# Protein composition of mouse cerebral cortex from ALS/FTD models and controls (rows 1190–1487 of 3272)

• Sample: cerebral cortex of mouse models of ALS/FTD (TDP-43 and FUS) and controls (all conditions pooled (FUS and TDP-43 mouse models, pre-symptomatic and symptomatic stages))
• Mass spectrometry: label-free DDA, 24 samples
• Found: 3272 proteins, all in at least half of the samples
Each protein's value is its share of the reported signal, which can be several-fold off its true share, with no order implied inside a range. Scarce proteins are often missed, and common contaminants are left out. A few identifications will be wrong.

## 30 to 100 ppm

| gene name | name |
| --- | --- |
| Abhd12 | Lysophosphatidylserine lipase ABHD12 |
| Acaa1a/Acaa1b | 3-ketoacyl-CoA thiolase A, peroxisomal |
| Acadm | Medium-chain specific acyl-CoA dehydrogenase, mitochondrial |
| Acot1 | Acyl-coenzyme A thioesterase 1 |
| Acot11 | Acyl-coenzyme A thioesterase 11 |
| Acsl1 | Long-chain-fatty-acid--CoA ligase 1 |
| Actbl2 | Beta-actin-like protein 2 |
| Actn2 | Alpha-actinin-2 |
| Actr3b | Actin-related protein 3B |
| Acyp2 | Acylphosphatase-2 |
| Adss1 | Adenylosuccinate synthetase isozyme 1 |
| Agap2 | Arf-GAP with GTPase, ANK repeat and PH domain-containing protein 2 |
| Ahcyl2 | Putative adenosylhomocysteinase 3 |
| Aimp1 | Aminoacyl tRNA synthase complex-interacting multifunctional protein 1 |
| Akr1b10 | aldose reductase |
| Akr7a2 | Aflatoxin B1 aldehyde reductase member 2 |
| Aldh3a2 | Aldehyde dehydrogenase family 3 member A2 |
| Alyref | THO complex subunit 4 |
| Anln | Anillin |
| Apmap | Adipocyte plasma membrane-associated protein |
| Apod | Apolipoprotein D |
| Arcn1 | Coatomer subunit delta |
| Arf4 | ADP-ribosylation factor 4 |
| Arf6 | ADP-ribosylation factor 6 |
| Asap1 | Arf-GAP with SH3 domain, ANK repeat and PH domain-containing protein 1 |
| Atad1 | Outer mitochondrial transmembrane helix translocase |
| Atxn10 | Ataxin-10 |
| Bcap31 | B-cell receptor-associated protein 31 |
| Blvrb | Flavin reductase (NADPH) |
| Cacnb4 | Voltage-dependent L-type calcium channel subunit beta-4 |
| Camk4 | Calcium/calmodulin-dependent protein kinase type IV |
| Capza1 | F-actin-capping protein subunit alpha-1 |
| Cbx3 | Chromobox protein homolog 3 |
| Cd82 | CD82 antigen |
| Cdh2 | Cadherin-2 |
| Cdv3 | Protein CDV3 |
| Ckap4 | Cytoskeleton-associated protein 4 |
| Clasp1 | CLIP-associating protein 1 |
| Clip2 | CAP-Gly domain-containing linker protein 2 |
| Clu | Clusterin |
| Clybl | Citramalyl-CoA lyase, mitochondrial |
| Cmas | N-acylneuraminate cytidylyltransferase |
| Cmtm5 | CKLF-like MARVEL transmembrane domain-containing protein 5 |
| Cnksr2 | Connector enhancer of kinase suppressor of ras 2 |
| Cntn2 | Contactin-2 |
| Copa | Coatomer subunit alpha |
| Copb1 | Coatomer subunit beta |
| Copb2 | Coatomer subunit beta' |
| Cops7a | COP9 signalosome complex subunit 7a |
| Coro2b | Coronin-2B |
| Crk | Adapter molecule crk |
| Csde1 | Cold shock domain-containing protein E1 |
| Cul2 | Cullin-2 |
| Cyfip1 | Cytoplasmic FMR1-interacting protein 1 |
| Cyp46a1 | Cholesterol 24-hydroxylase |
| Dctn3 | Dynactin subunit 3 |
| Dctn4 | Dynactin subunit 4 |
| Ddah2 | Putative hydrolase DDAH2 |
| Ddost | Dolichyl-diphosphooligosaccharide--protein glycosyltransferase 48 kDa subunit |
| Ddx17 | Probable ATP-dependent RNA helicase DDX17 |
| Ddx6 | Probable ATP-dependent RNA helicase DDX6 |
| Dhrs1 | Dehydrogenase/reductase SDR family member 1 |
| Dip2b | Disco-interacting protein 2 homolog B |
| Dnajc11 | DnaJ homolog subfamily C member 11 |
| Dpp3 | Dipeptidyl peptidase 3 |
| Dtd1 | D-aminoacyl-tRNA deacylase 1 |
| Dync1i1 | Cytoplasmic dynein 1 intermediate chain 1 |
| Dync1i2 | Cytoplasmic dynein 1 intermediate chain 2 |
| Dynlt3 | Dynein light chain Tctex-type 3 |
| Eea1 | Early endosome antigen 1 |
| Efr3b | Protein EFR3 homolog B |
| Ehd1 | EH domain-containing protein 1 |
| Eif2s2 | Eukaryotic translation initiation factor 2 subunit 2 |
| Eif3a | Eukaryotic translation initiation factor 3 subunit A |
| Eif3b | Eukaryotic translation initiation factor 3 subunit B |
| Eif3c | Eukaryotic translation initiation factor 3 subunit C |
| Eif3j1/Eif3j2 | Eukaryotic translation initiation factor 3 subunit J-A |
| Eif4b | Eukaryotic translation initiation factor 4B |
| Eif5 | Eukaryotic translation initiation factor 5 |
| Eml2 | Echinoderm microtubule-associated protein-like 2 |
| Enpp6 | Glycerophosphocholine cholinephosphodiesterase ENPP6 |
| Erh | Enhancer of rudimentary homolog |
| Erp29 | Endoplasmic reticulum resident protein 29 |
| Exog | Nuclease EXOG, mitochondrial |
| Ezr | Ezrin |
| Fam177a1 | Protein FAM177A1 |
| Farp1 | FERM, ARHGEF and pleckstrin domain-containing protein 1 |
| Farsb | Phenylalanine--tRNA ligase beta subunit |
| Fech | Ferrochelatase, mitochondrial |
| Fermt2 | Fermitin family homolog 2 |
| Fis1 | Mitochondrial fission 1 protein |
| Fkbp3 | Peptidyl-prolyl cis-trans isomerase FKBP3 |
| Fkbp8 | Peptidyl-prolyl cis-trans isomerase FKBP8 |
| Fxyd7 | FXYD domain-containing ion transport regulator 7 |
| G3bp2 | Ras GTPase-activating protein-binding protein 2 |
| Gabarapl2 | Gamma-aminobutyric acid receptor-associated protein-like 2 |
| Gabra1 | Gamma-aminobutyric acid receptor subunit alpha-1 |
| Gas7 | Growth arrest-specific protein 7 |
| Gcsh | Glycine cleavage system H protein, mitochondrial |
| Ggt7 | Glutathione hydrolase 7 |
| Git1 | ARF GTPase-activating protein GIT1 |
| Glg1 | Golgi apparatus protein 1 |
| Glrx5 | Glutaredoxin-related protein 5, mitochondrial |
| Gnpda1 | Glucosamine-6-phosphate deaminase 1 |
| Golga3 | Golgin subfamily A member 3 |
| Gsk3a | Glycogen synthase kinase-3 alpha |
| Gsr | Glutathione reductase, mitochondrial |
| Gstz1 | Maleylacetoacetate isomerase |
| H1-5 | Histone H1.5 |
| Hacd3 | Very-long-chain (3R)-3-hydroxyacyl-CoA dehydratase 3 |
| Hapln2 | Hyaluronan and proteoglycan link protein 2 |
| Hcn2 | Potassium/sodium hyperpolarization-activated cyclic nucleotide-gated channel 2 |
| Hdgf | Hepatoma-derived growth factor |
| Hdgfl3 | Hepatoma-derived growth factor-related protein 3 |
| Hdhd2 | Haloacid dehalogenase-like hydrolase domain-containing protein 2 |
| Hebp1 | Heme-binding protein 1 |
| Hnrnpdl | Heterogeneous nuclear ribonucleoprotein D-like |
| Hnrnph2 | Heterogeneous nuclear ribonucleoprotein H2 |
| Hnrnpll | Heterogeneous nuclear ribonucleoprotein L-like |
| Hnrnpr | Heterogeneous nuclear ribonucleoprotein Q |
| Hp1bp3 | Heterochromatin protein 1-binding protein 3 |
| Hsbp1 | Heat shock factor-binding protein 1 |
| Hsd17b12 | Very-long-chain 3-oxoacyl-CoA reductase |
| Hsd17b4 | Peroxisomal multifunctional enzyme type 2 |
| Hspa1b/Hspa1a | Heat shock 70 kDa protein 1B |
| Hspb1 | Heat shock protein beta-1 |
| Inpp1 | Inositol polyphosphate 1-phosphatase |
| Ipo7 | Importin-7 |
| Iscu | Iron-sulfur cluster assembly enzyme ISCU |
| Itpka | Inositol-trisphosphate 3-kinase A |
| Itpr1 | Inositol 1,4,5-trisphosphate-gated calcium channel ITPR1 |
| Itsn1 | Intersectin-1 |
| Kbtbd11 | Kelch repeat and BTB domain-containing protein 11 |
| Kcna2 | Potassium voltage-gated channel subfamily A member 2 |
| Kcnc3 | Voltage-gated potassium channel KCNC3 |
| Kctd12 | BTB/POZ domain-containing protein KCTD12 |
| Kctd16 | BTB/POZ domain-containing protein KCTD16 |
| Klc2 | Kinesin light chain 2 |
| Lamc1 | Laminin subunit gamma-1 |
| Lars1 | Leucine--tRNA ligase, cytoplasmic |
| Lgalsl | Galectin-related protein |
| Lgi3 | Leucine-rich repeat LGI family member 3 |
| Lin7c | Protein lin-7 homolog C |
| Lmnb2 | Lamin-B2 |
| M6pr | Cation-dependent mannose-6-phosphate receptor |
| Madd | MAP kinase-activating death domain protein |
| Me3 | NADP-dependent malic enzyme, mitochondrial |
| Mecp2 | Methyl-CpG-binding protein 2 |
| Mff | Mitochondrial fission factor |
| Mfn2 | Mitofusin-2 |
| Mink1 | Misshapen-like kinase 1 |
| Mpp3 | MAGUK p55 subfamily member 3 |
| Mpst | 3-mercaptopyruvate sulfurtransferase |
| Mras | Ras-related protein M-Ras |
| Mrpl12 | Large ribosomal subunit protein bL12m |
| Mt-Cyb | Cytochrome b |
| Mtco1 | Cytochrome c oxidase subunit 1 |
| Mthfd1l | Monofunctional C1-tetrahydrofolate synthase, mitochondrial |
| Mtx2 | Metaxin-2 |
| Myh14 | Myosin-14 |
| Myo6 | Unconventional myosin-VI |
| Nae1 | NEDD8-activating enzyme E1 regulatory subunit |
| Nampt | Nicotinamide phosphoribosyltransferase |
| Nceh1 | Neutral cholesterol ester hydrolase 1 |
| Nckipsd | NCK-interacting protein with SH3 domain |
| Ndufb6 | NADH dehydrogenase [ubiquinone] 1 beta subcomplex subunit 6 |
| Nlgn3 | Neuroligin-3 |
| Nptxr | Neuronal pentraxin receptor |
| Nras | GTPase NRas |
| Nrn1 | Neuritin |
| Nt5dc3 | 5'-nucleotidase domain-containing protein 3 |
| Oat | Ornithine aminotransferase, mitochondrial |
| Ogn | Mimecan |
| Opalin | Opalin |
| Osbpl1a | Oxysterol-binding protein-related protein 1 |
| Oxsr1 | Serine/threonine-protein kinase OSR1 |
| Pacsin2 | Protein kinase C and casein kinase substrate in neurons protein 2 |
| Pcdh1 | Protocadherin 1 |
| Pcyox1 | Prenylcysteine oxidase 1 |
| Pcyt2 | Ethanolamine-phosphate cytidylyltransferase |
| Pdcd5 | Programmed cell death protein 5 |
| Pde1a | Dual specificity calcium/calmodulin-dependent 3',5'-cyclic nucleotide phosphodiesterase 1A |
| Pdk3 | [Pyruvate dehydrogenase (acetyl-transferring)] kinase isozyme 3, mitochondrial |
| Pfdn2 | Prefoldin subunit 2 |
| Phpt1 | 14 kDa phosphohistidine phosphatase |
| Plaa | Phospholipase A-2-activating protein |
| Pld3 | 5'-3' exonuclease PLD3 |
| Plpbp | Pyridoxal phosphate homeostasis protein |
| Plxna4 | Plexin-A4 |
| Por | NADPH--cytochrome P450 reductase |
| Ppm1h | Protein phosphatase 1H |
| Ppp1r9a | Neurabin-1 |
| Ppp1r9b | Neurabin-2 |
| Prkcsh | Glucosidase 2 subunit beta |
| Prmt1 | Protein arginine N-methyltransferase 1 |
| Prnp | Major prion protein |
| Prxl2b | Prostamide/prostaglandin F synthase |
| Psma2 | Proteasome subunit alpha type-2 |
| Psmd4 | 26S proteasome non-ATPase regulatory subunit 4 |
| Psmd6 | 26S proteasome non-ATPase regulatory subunit 6 |
| Psph | Phosphoserine phosphatase |
| Ptbp2 | Polypyrimidine tract-binding protein 2 |
| Ptma | Prothymosin alpha |
| Ptpn11 | Tyrosine-protein phosphatase non-receptor type 11 |
| Pycr2 | Pyrroline-5-carboxylate reductase 2 |
| Pzp | Pregnancy zone protein |
| Rab21 | Ras-related protein Rab-21 |
| Rab3b | Ras-related protein Rab-3B |
| Rab5c | Ras-related protein Rab-5C |
| Rabggta | Geranylgeranyl transferase type-2 subunit alpha |
| Rap2a | Ras-related protein Rap-2a |
| Rars1 | Arginine--tRNA ligase, cytoplasmic |
| Rasal1 | RasGAP-activating-like protein 1 |
| Rbbp9 | Serine hydrolase RBBP9 |
| Rcn2 | Reticulocalbin-2 |
| Relch | RAB11-binding protein RELCH |
| Rnpep | Aminopeptidase B |
| Rogdi | Protein rogdi homolog |
| Rpl26 | Large ribosomal subunit protein uL24 |
| Rpl31 | Large ribosomal subunit protein eL31 |
| Rpl32 | Large ribosomal subunit protein eL32 |
| Rpl35 | Large ribosomal subunit protein uL29 |
| Rpl35a | Large ribosomal subunit protein eL33 |
| Rpn2 | Dolichyl-diphosphooligosaccharide--protein glycosyltransferase subunit 2 |
| Rps10 | Small ribosomal subunit protein eS10 |
| Rps23 | Small ribosomal subunit protein uS12 |
| Rps24 | Small ribosomal subunit protein eS24 |
| Rps27a | Ubiquitin-ribosomal protein eS31 fusion protein |
| Rps5 | Small ribosomal subunit protein uS7 |
| Rras2 | Ras-related protein R-Ras2 |
| Ryr2 | Ryanodine receptor 2 |
| S100a6 | Protein S100-A6 |
| Sar1a | Small COPII coat GTPase SAR1A |
| Sbf1 | Myotubularin-related protein 5 |
| Scai | Protein SCAI |
| Scamp3 | Secretory carrier-associated membrane protein 3 |
| Sdhd | Succinate dehydrogenase [ubiquinone] cytochrome b small subunit, mitochondrial |
| Sec14l2 | SEC14-like protein 2 |
| Serbp1 | SERPINE1 mRNA-binding protein 1 |
| Setdb1 | Histone-lysine N-methyltransferase SETDB1 |
| Sgtb | Small glutamine-rich tetratricopeptide repeat-containing protein beta |
| Sh3bgrl | Adapter Sh3bgrl |
| Sh3bgrl2 | SH3 domain-binding glutamic acid-rich-like protein 2 |
| Sh3gl1 | Endophilin-A2 |
| Shank1 | SH3 and multiple ankyrin repeat domains protein 1 |
| Shank2 | SH3 and multiple ankyrin repeat domains protein 2 |
| Slc16a1 | Monocarboxylate transporter 1 |
| Slc25a25 | Mitochondrial adenyl nucleotide antiporter SLC25A25 |
| Slc38a3 | Sodium-coupled neutral amino acid transporter 3 |
| Slc8a1 | Sodium/calcium exchanger 1 |
| Snd1 | Staphylococcal nuclease domain-containing protein 1 |
| Snph | Syntaphilin |
| Snrpd2 | Small nuclear ribonucleoprotein Sm D2 |
| Snrpd3 | Small nuclear ribonucleoprotein Sm D3 |
| Snx2 | Sorting nexin-2 |
| Snx27 | Sorting nexin-27 |
| Sorbs2 | Sorbin and SH3 domain-containing protein 2 |
| Sparcl1 | SPARC-like protein 1 |
| Src | Proto-oncogene tyrosine-protein kinase Src |
| Srgap3 | SLIT-ROBO Rho GTPase-activating protein 3 |
| Srsf3 | Serine/arginine-rich splicing factor 3 |
| Strn | Striatin |
| Stx7 | Syntaxin-7 |
| Stxbp5 | Syntaxin-binding protein 5 |
| Sub1 | Activated RNA polymerase II transcriptional coactivator p15 |
| Suclg2 | Succinate--CoA ligase [GDP-forming] subunit beta, mitochondrial |
| Sv2c | Synaptic vesicle glycoprotein 2C |
| Synm | Synemin |
| Syt7 | Synaptotagmin-7 |
| Tagln | Transgelin |
| Tagln2 | Transgelin-2 |
| Tardbp | TAR DNA-binding protein 43 |
| Tars1 | Threonine--tRNA ligase 1, cytoplasmic |
| Tbcb | Tubulin-folding cofactor B |
| Tf | Serotransferrin |
| Timm44 | Mitochondrial import inner membrane translocase subunit TIM44 |
| Timm50 | Mitochondrial import inner membrane translocase subunit TIM50 |
| Tln1 | Talin-1 |
| Tom1 | Target of Myb1 membrane trafficking protein |
| Tomm22 | Mitochondrial import receptor subunit TOM22 homolog |
| Tprg1l | Tumor protein p63-regulated gene 1-like protein |
| Trap1 | Heat shock protein 75 kDa, mitochondrial |
| Trim28 | Transcription intermediary factor 1-beta |
| Trim3 | Tripartite motif-containing protein 3 |
| Tsn | Translin |
| Twf1 | Twinfilin-1 |
| Twf2 | Twinfilin-2 |
| Txndc17 | Thioredoxin domain-containing protein 17 |
| Txnrd1 | Thioredoxin reductase 1, cytoplasmic |
| U2af2 | Splicing factor U2AF 65 kDa subunit |
| Ube2k | Ubiquitin-conjugating enzyme E2 K |
| Ufm1 | Ubiquitin-fold modifier 1 |
| Vac14 | Protein VAC14 homolog |
| Vps28 | Vacuolar protein sorting-associated protein 28 homolog |
| Vta1 | Vacuolar protein sorting-associated protein VTA1 homolog |
| Wbp2 | WW domain-binding protein 2 |
| Wdr47 | WD repeat-containing protein 47 |
| Xpo7 | Exportin-7 |